== Saccharomyces cerevisiae SPS-sensor serine protease component SSY5 (SSY5) ==

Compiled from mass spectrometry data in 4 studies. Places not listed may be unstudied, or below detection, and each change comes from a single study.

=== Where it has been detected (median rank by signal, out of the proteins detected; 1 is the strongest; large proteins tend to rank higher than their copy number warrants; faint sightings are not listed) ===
cultured cells — rank 2700 of 4400 (2 studies, 2600 to 2800)

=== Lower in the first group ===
tunicamycin (4 h) vs untreated, in rpn4 deletion cells [wild-type Saccharomyces cerevisiae cells grown in SCD medium]: quantified only in rpn4 untreated (n=4)
oleate vs glucose as carbon source [whole cells of Saccharomyces cerevisiae strain BY4741]: quantified only in glucose (n=4)